Pik3r4, Phosphoinositide 3-kinase regulatory subunit 4 in Mus musculus [Q8VD65]

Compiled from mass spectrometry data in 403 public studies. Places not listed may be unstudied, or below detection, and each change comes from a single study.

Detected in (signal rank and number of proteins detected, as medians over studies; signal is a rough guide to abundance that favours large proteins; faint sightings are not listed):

• late 2-cell embryo — no. 750 of 5200 (2 studies, 650 to 860)
• late 1-cell embryo — no. 810 of 5200 (2 studies, 640 to 970)
• MII oocytes — no. 880 of 5200 (3 studies, 640 to 980)
• B cells — no. 1100 of 6000 (3 studies, 690 to 1300)
• spleen B cells — no. 1100 of 5900 (2 studies)
• liver endothelial cells — no. 940 of 4100 (1 study)
• oocytes — no. 890 of 3600 (5 studies, 560 to 1700)
• embryo head — no. 1300 of 7400 (1 study)
• thalamus — no. 1400 of 8800 (1 study)
• B16-F10 cells — no. 1400 of 7400 (1 study)
• 4-cell embryo — no. 750 of 2000 (3 studies, 660 to 920)
• cortical astrocytes — no. 1300 of 6500 (1 study)
• activated B cells — no. 1500 of 7800 (2 studies, 1400 to 1700)
• peritoneal mast cells — no. 1200 of 4700 (1 study)
• germinal vesicle oocytes — no. 1100 of 3800 (2 studies, 850 to 1300)
• liver sinusoidal endothelial cells — no. 1500 of 6500 (1 study)
• 8-cell embryo — no. 810 of 1900 (4 studies, 660 to 980)
• N9 microglia — no. 1500 of 6300 (1 study)
• corpus callosum — no. 1400 of 5100 (2 studies, 1300 to 1500)
• blood myeloid cells — no. 1500 of 6000 (1 study)
• peritoneal exudate cells — no. 1400 of 4700 (1 study)
• morula — no. 970 of 2400 (4 studies, 850 to 1100)
• Hoxb8 progenitor cells — no. 1400 of 4800 (1 study)
• spermatogonia — no. 1500 of 5900 (2 studies, 1400 to 1600)
• Hoxb8-derived neutrophils — no. 1200 of 3900 (1 study)
• spermatocytes — no. 1700 of 7000 (1 study)
• 2-cell embryo — no. 880 of 1800 (2 studies, 810 to 960)
• 1-cell embryo — no. 930 of 2000 (2 studies, 910 to 940)
• brown adipose tissue — no. 1500 of 5300 (3 studies, 840 to 4300)
• full-grown oocytes — no. 1200 of 3200 (2 studies)
• glomeruli — no. 2100 of 9700 (1 study)
• embryo — no. 1600 of 5400 (2 studies, 660 to 2500)
• forebrain — no. 1900 of 7600 (1 study)
• IMG microglial cells — no. 2000 of 7700 (2 studies, 1500 to 2400)
• NSC-34 cells — no. 1800 of 6300 (1 study)
• pericytes — no. 1700 of 5000 (1 study)
• midbrain — no. 1700 of 5100 (1 study)
• activated CD4+ T cells — no. 1600 of 4600 (2 studies, 1300 to 2000)
• pancreatic islets — no. 2000 of 7200 (4 studies, 1600 to 2900)
• spinal cord macrophages — no. 2200 of 8400 (1 study)
• metaphase II oocytes — no. 980 of 1600 (1 study)
• skin fibroblasts — no. 1800 of 5400 (1 study)
• marginal zone B cells — no. 1700 of 4900 (1 study)
• splenic marginal zone B cells — no. 1700 of 4900 (1 study)
• preosteoclasts — no. 1900 of 5600 (1 study)
• prefrontal cortex — no. 1900 of 5600 (4 studies, 1700 to 3000)
• blood progenitor cells — no. 2400 of 8300 (1 study)
• Th2 cells — no. 2200 of 7200 (2 studies, 1500 to 2900)
• spleen — no. 2100 of 6600 (11 studies, middle half 1800 to 3100)
• nucleus accumbens — no. 1900 of 5400 (1 study)
• oocytes and preimplantation embryos — no. 1400 of 2600 (1 study)
• BV-2 cells — no. 2300 of 7100 (2 studies, 1000 to 3500)
• AML cells — no. 2000 of 5600 (1 study)
• podocytes — no. 2300 of 7400 (1 study)
• macrophages — no. 2000 of 5500 (2 studies, 1800 to 2300)
• bone marrow-derived macrophages — no. 2200 of 6200 (7 studies, 1200 to 3000)
• brain — no. 2100 of 5800 (35 studies, middle half 1600 to 2700)
• lung fibroblasts — no. 2400 of 7100 (1 study)
• round spermatids — no. 2400 of 7000 (1 study)
• anterior presomitic mesoderm — no. 2500 of 7500 (1 study)
• ML-1 cells — no. 2400 of 7000 (1 study)
• alveolar macrophages — no. 1800 of 4000 (1 study)
• fibroblasts — no. 2300 of 6400 (2 studies, 2000 to 2700)
• bone marrow inflammatory monocytes — no. 2400 of 6700 (1 study)
• cerebral cortex — no. 2400 of 6500 (10 studies, middle half 1500 to 3100)
• glomerular endothelial cells — no. 1900 of 4000 (1 study)
• blastocyst — no. 2200 of 5200 (2 studies, 1400 to 3000)
• mini-oocytes — no. 2300 of 6000 (1 study)
• testis — no. 2600 of 7200 (5 studies, 1000 to 4000)
• medial prefrontal cortex — no. 1500 of 2400 (1 study)
• peritoneal macrophages — no. 2500 of 6800 (1 study)
• activated splenocytes — no. 2200 of 5000 (1 study)
• natural killer cells — no. 2100 of 4600 (2 studies, 2000 to 2200)
• cytotoxic T cells — no. 2500 of 6600 (5 studies, 2400 to 3200)
• CD4+ T cells — no. 2600 of 7100 (7 studies, 1900 to 4100)
• ileum — no. 2400 of 6100 (1 study)
• cancer-associated fibroblasts — no. 2300 of 5500 (1 study)
• somites — no. 2700 of 7500 (1 study)
• naive CD4+ T cells — no. 2000 of 3800 (3 studies, 320 to 2700)
• proximal colon — no. 2500 of 5900 (1 study)
• distal colon — no. 2500 of 6000 (1 study)
• head — no. 2500 of 5800 (1 study)
• striatum — no. 2500 of 5700 (7 studies, 1500 to 3200)
• hippocampus — no. 2300 of 4900 (28 studies, middle half 1600 to 2700)
• bone marrow neutrophils — no. 2100 of 4100 (2 studies)
• heart — no. 2300 of 4800 (4 studies, 1400 to 3100)
• lung neutrophils — no. 2200 of 4200 (1 study)
• splenic red pulp macrophages — no. 2700 of 6400 (1 study)
• visceral adipose tissue — no. 3100 of 8700 (1 study)
• lung — no. 2700 of 6300 (14 studies, middle half 2200 to 3100)
• embryonic fibroblasts — no. 2800 of 6700 (15 studies, middle half 2300 to 3300)
• immortalized bone marrow-derived macrophages — no. 2400 of 5100 (3 studies, 1500 to 3200)
• B16 cells — no. 2500 of 5600 (1 study)
• fetal liver HSPCs — no. 2100 of 3800 (1 study)
• sciatic nerve — no. 2900 of 7000 (3 studies, 2600 to 3400)
• subcutaneous adipose tissue — no. 3200 of 8700 (1 study)
• Neuro-2a cells — no. 2900 of 7200 (2 studies, 1600 to 4300)
• LLC cells — no. 2600 of 5500 (1 study)
• posterior presomitic mesoderm — no. 3000 of 7400 (1 study)
• cortex — no. 2600 of 5400 (2 studies, 2400 to 2800)
• neocortex — no. 2500 of 5100 (1 study)
• hippocampal neurons — no. 3000 of 7300 (2 studies, 2900 to 3100)
• CD8+ T cells — no. 2900 of 6800 (10 studies, middle half 2300 to 3300)
• MutuDC cells — no. 2800 of 6400 (1 study)
• thoracic aorta — no. 3200 of 7900 (1 study)
• lung tumor — no. 2700 of 5500 (1 study)
• lineage-negative bone marrow cells — no. 2300 of 4000 (1 study)
• kidney — no. 2900 of 6600 (13 studies, middle half 2500 to 4000)
• embryonic stem cells — no. 2600 of 5200 (19 studies, middle half 2200 to 3000)
• RAW264.7 cells — no. 2600 of 5300 (3 studies, 2100 to 3600)
• dorsal root ganglion — no. 3200 of 7900 (3 studies, 2400 to 3600)
• bEnd.3 cells — no. 2700 of 5300 (2 studies, 2200 to 3100)
• thymus — no. 3200 of 7900 (2 studies, 2900 to 3600)
• mesangial cells — no. 2200 of 3500 (1 study)
• naive CD8+ T cells — no. 2500 of 4700 (2 studies, 2200 to 2800)
• heart left ventricle — no. 2600 of 5100 (2 studies, 2400 to 2900)
• muscle — no. 2200 of 3500 (1 study)
• MH22a cells — no. 3000 of 6300 (1 study)
• lymph node T cells — no. 3200 of 7000 (1 study)
• retina — no. 2900 of 5900 (6 studies, 980 to 4100)
• brain endothelial cells — no. 3000 of 6400 (2 studies, 2900 to 3200)
• gastruloids — no. 2700 of 5000 (1 study)
• nucleus pulposus — no. 2500 of 4300 (1 study)
• colon epithelial cells — no. 3300 of 7300 (2 studies, 2100 to 4400)
• iKras PDAC cells — no. 2700 of 5100 (1 study)
• kidney glomerulus — no. 3600 of 8800 (1 study)
• mixed forebrain culture — no. 2200 of 3300 (1 study)
• tenocytes — no. 3000 of 6200 (1 study)
• cultured microglia — no. 3300 of 7000 (1 study)
• aorta — no. 2600 of 4600 (2 studies, 2000 to 3300)
• bone marrow pro/pre-B cells — no. 2500 of 4200 (1 study)
• C2C12 cells — no. 3100 of 6100 (2 studies, 3000 to 3100)
• cerebellum — no. 3100 of 6000 (7 studies, 1400 to 3400)
• BMA3.1A7 cells — no. 3000 of 5500 (1 study)
• MIN6 cells — no. 3600 of 8300 (1 study)
• liver — no. 3000 of 5700 (46 studies, middle half 2400 to 3500)
• cortical neurons — no. 3000 of 5500 (6 studies, 2200 to 4400)
• hippocampal CA pyramidal cell layer — no. 2500 of 3800 (1 study)
• cortical neurons (Mus musculus with West Nile virus) — no. 2800 of 4800 (1 study)
• dentate gyrus — no. 2800 of 4700 (1 study)
• microglia — no. 3300 of 6600 (6 studies, 2500 to 5900)
• NIH-3T3 cells — no. 3200 of 6200 (4 studies, 3000 to 4200)
• bone marrow — no. 3600 of 7600 (2 studies, 3100 to 4000)
• neural retina — no. 3200 of 6200 (2 studies, 3000 to 3500)
• retinal progenitor cells — no. 2800 of 4700 (1 study)
• Ba/F3 cells — no. 3000 of 5300 (2 studies, 2600 to 3400)
• cardiac outflow tract — no. 3300 of 6200 (1 study)
• T cells — no. 3400 of 6800 (2 studies, 3400 to 3500)
• ovary — no. 3500 of 6900 (2 studies, 3300 to 3700)
• glomerulus — no. 3000 of 5100 (2 studies, 2500 to 3500)
• colon epithelium (Mus musculus with Citrobacter rodentium) — no. 3400 of 6300 (1 study)
• gonadal white adipocytes — no. 3700 of 7600 (1 study)
• Hepa 1-6 cells — no. 3800 of 7800 (1 study)
• sublingual gland — no. 2700 of 3900 (1 study)
• E0771 cells — no. 3300 of 6000 (1 study)
• hepatocytes — no. 3800 of 7700 (2 studies, 2800 to 4800)
• CGR8 cells — no. 3400 of 6000 (1 study)
• hypothalamus — no. 3500 of 6300 (5 studies, 2400 to 3900)
• preMegE bone marrow progenitors — no. 2900 of 4200 (1 study)
• right atrium — no. 3400 of 5500 (2 studies, 3000 to 3700)
• mast cells — no. 3700 of 6600 (1 study)
• γδT17 cells — no. 3600 of 6100 (1 study)
• pancreas — no. 3800 of 7000 (3 studies, 1100 to 4200)
• J774A.1 cells — no. 3500 of 5900 (1 study)
• forebrain excitatory neurons — no. 3200 of 4700 (1 study)
• immortalized macrophages — no. 3200 of 4900 (1 study)
• forearm bone — no. 3700 of 6400 (1 study)
• pluripotent stem cells — no. 3900 of 7000 (1 study)
• calvaria — no. 3200 of 4600 (1 study)
• left atrium — no. 3400 of 5300 (2 studies, 3200 to 3600)
• adipose tissue — no. 3800 of 6500 (1 study)
• spinal cord stem cell cultures — no. 4200 of 7700 (1 study)
• LM3 cells — no. 3600 of 5800 (1 study)
• primary neurons — no. 4600 of 9200 (1 study)
• paw skin — no. 4100 of 6900 (2 studies, 4000 to 4100)
• epididymal white adipose tissue — no. 4000 of 6700 (2 studies, 3300 to 4800)
• hepatoma cells — no. 4600 of 8600 (1 study)
• muscle stem cells — no. 4100 of 6900 (1 study)
• small intestine — no. 4100 of 6900 (1 study)
• mIMCD3 cells — no. 3700 of 5500 (1 study)
• colon — no. 4600 of 8200 (4 studies, 1900 to 4800)
• spinal cord neural stem cells — no. 3700 of 5400 (1 study)
• cardiomyocytes — no. 3800 of 5500 (1 study)
• lung adenocarcinoma cells — no. 3800 of 5500 (1 study)
• femur — no. 4100 of 6200 (1 study)
• Th17 cells — no. 4100 of 6000 (1 study)
• pelvis — no. 4100 of 6100 (1 study)
• subcutaneous white adipose tissue — no. 4100 of 6100 (3 studies, 3300 to 5000)
• hematopoietic progenitor cells — no. 4300 of 6600 (1 study)
• stomach — no. 4700 of 7700 (3 studies, 3900 to 4800)
• gonadal adipose tissue — no. 4300 of 6400 (1 study)
• kidney tubules — no. 4500 of 6600 (1 study)
• pancreatic cancer cells — no. 4900 of 7100 (1 study)
• large intestine — no. 4900 of 7300 (1 study)
• intestine — no. 5200 of 8000 (1 study)

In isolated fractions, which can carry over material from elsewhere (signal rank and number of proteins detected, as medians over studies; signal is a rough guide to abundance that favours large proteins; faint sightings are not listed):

• cerebral cortex, synaptoneurosomes — no. 960 of 8600 (1 study)
• primary myoblasts, cytoplasm — no. 940 of 3800 (1 study)
• brain and spinal cord, myelin — no. 1200 of 4400 (1 study)
• brain, membranes — no. 1300 of 4600 (1 study)
• bone marrow, cytoplasm — no. 1900 of 7300 (1 study)

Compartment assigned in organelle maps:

• cytoplasm — liver

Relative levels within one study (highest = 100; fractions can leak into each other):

• glomerular endothelial cells 100, mesangial cells 65, podocytes 49
• brain 100, liver 56, kidney 54
• MII oocytes 100, 8-cell embryo 97, 4-cell embryo 95, late 2-cell embryo 94, down to blastocyst 46
• dorsal spinal cord 100, sciatic nerve 67, dorsal root ganglion 49, paw skin 36

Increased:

• LPS (24 h) vs untreated, wild type — bone marrow-derived macrophages from mice — 6.7-fold (n=3)
• ethanol vs untreated, in Bbs4 knockout cells — mouse kidney medullary (KM) cells — quantified only in Bbs4 KO EtOH (n=3)
• hepatocyte-specific HyD-LIR-Venus expression (Alb-Cre) vs HyD-LIR flox/flox control without Cre — livers of 5-week-old HyD-LIR flox/flox mice — 1.3-fold
• hepatocyte-specific Atg7 knockout vs control — cytoplasmic fraction of livers from 3-month-old C57BL/6 mice — 2.1-fold
• hepatocyte Atg7 knockout with p62 S351A vs control — cytoplasmic fraction of livers from 3-month-old C57BL/6 mice — 1.7-fold
• postnatal day 15 vs day 10 — oocytes isolated from mouse ovaries — 1.9-fold (n=6)
• 24 h 2D culture of primary hepatocytes vs whole liver — primary hepatocytes isolated from liver of adult male C57BL/6NTac mice and 2D-cultured vs liver of adult male C57BL/6NTac mice — quantified only in Cultured 24 h (n=8)
• 4 weeks vs 1 week of age — spleen of C57BL/6J mice — 1.6-fold (n=10)
• Mov10l1 conditional knockout vs littermate control — testes of adult mice — 1.7-fold (n=5)

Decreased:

• LPS + IL-4 stimulation vs naive — primary B cells from mouse lymph nodes, activated in culture — 1.8-fold (n=3)
• activated vs naive — primary B cells from mouse lymph nodes — 1.5-fold (n=3)
• anti-CD40 + IL-4 (40 h) vs naive — B cells purified from lymph nodes of adult C57BL/6 mice — 1.9-fold (n=3)
• anti-IgM (40 h) vs naive — B cells purified from lymph nodes of adult C57BL/6 mice — 1.8-fold (n=3)
• anti-IgM + anti-CD40 (40 h) vs naive — B cells purified from lymph nodes of adult C57BL/6 mice — 1.9-fold (n=3)
• anti-IgM + anti-CD40 + IL-4 (40 h) vs naive — B cells purified from lymph nodes of adult C57BL/6 mice — 2.1-fold (n=3)
• anti-IgM + IL-4 (40 h) vs naive — B cells purified from lymph nodes of adult C57BL/6 mice — 2.1-fold (n=3)
• blastocyst vs full-grown oocyte — blastocysts from C57BL/6J female x PWK/PhJ male mice, cultured in vitro from 8-cell embryos vs full-grown oocytes of C57BL/6J female mice — 14-fold (n=2)
• CYLD-deficient vs wild-type, day 3 of reprogramming — mouse embryonic fibroblasts and early iPSC colonies during reprogramming with Yamanaka factors — 1.5-fold (n=3)
• heterozygous Chchd10 mutant knock-in vs wild type — heart tissue of mice — 1.6-fold (n=4)
• 30% caloric restriction vs ad libitum feeding, both with vehicle — kidney of adult male C57Bl6 mice — quantified only in ad libitum (n=5)
• 4F mini-oocytes (day 21) vs in vivo fully grown oocytes — oocyte-like cells (mini-oocytes) induced in culture from mouse embryonic stem cells vs fully grown oocytes collected from ovaries of mice — 3.1-fold (n=3)
• 8F mini-oocytes (day 21) vs in vivo fully grown oocytes — oocyte-like cells (mini-oocytes) induced in culture from mouse embryonic stem cells vs fully grown oocytes collected from ovaries of mice — 2.9-fold (n=3)
• 24 h activation with anti-CD3/CD28 vs resting, young mice — naive CD4+ T cells purified from spleens of mice — 2-fold (n=3)

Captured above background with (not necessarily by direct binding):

• HDAC6 pull-down in wild-type vs HDAC6 knockout cells, both treated with cytochalasin D — anti-HDAC6 pull-downs from mouse fibroblast cells — 8-fold (n=3)
• HRP-coated E. coli phagosome labeling vs unlabeled E. coli control — phagosome lumen proximity-labeling pull-downs from immortalized mouse bone marrow-derived macrophages — quantified only in HRP E. coli (n=3)
• R3 peptide pull-down vs A3 control peptide pull-down — pull-downs with biotinylated peptides from sciatic nerve axoplasm of mice — quantified only in R3 peptide (n=3)

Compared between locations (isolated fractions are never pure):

• isolated brain endothelial cells vs full brain tissue — Mus musculus — 2.1-fold lower (n=4)
• dorsal spinal cord vs dorsal root ganglia — Mus musculus — 2.1-fold higher (n=6)
• kidney vs brain — Mus musculus — 1.9-fold lower (n=2)
• kidney vs brain — Mus musculus — 1.6-fold lower (n=2)
• kidney vs liver, ZT7 — Mus musculus nuclear extract — 1.5-fold lower (n=3)
• liver vs brain — Mus musculus — 1.8-fold lower (n=2)
• liver vs brain — Mus musculus — 1.4-fold lower (n=2)
• nucleus vs whole cell input — mouse neural stem cells — 1.8-fold lower (n=4)
• nucleus vs cytosol — mouse neural stem cells — 1.9-fold lower (n=4)
• podocytes vs endothelial cells — Mus musculus — 2-fold lower (n=5)
• thymus vs spleen — Mus musculus — 2-fold lower (n=3)

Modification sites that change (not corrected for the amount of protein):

• S813 phosphorylation (Q8VD65): 450 mOsm/l medium vs 350 mOsm/l control, both at 37 °C — quiescent primary lung fibroblasts from mice, grown to confluence in culture — 2.2-fold higher (n=2)
• S853 phosphorylation (Q8VD65): 450 mOsm/l medium vs 350 mOsm/l control, both at 37 °C — quiescent primary lung fibroblasts from mice, grown to confluence in culture — 1.7-fold higher (n=2)
• S865 phosphorylation (Q8VD65): human ULK1 re-expression vs vector control, both starved in HBSS — ULK1/ULK2 double knockout mouse embryonic fibroblasts — 6.6-fold higher (n=5)
• S905 phosphorylation (Q8VD65): HBSS starvation (1 h) vs fed DMEM, in ULK1-re-expressing cells — ULK1/ULK2 double knockout mouse embryonic fibroblasts — 1.6-fold lower (n=5)
• S909 phosphorylation (Q8VD65): insulin (100 nM, 10 min) vs no insulin, in antimycin A-treated cells — mouse 3T3-L1 adipocytes differentiated in culture — 8.9-fold higher (n=4)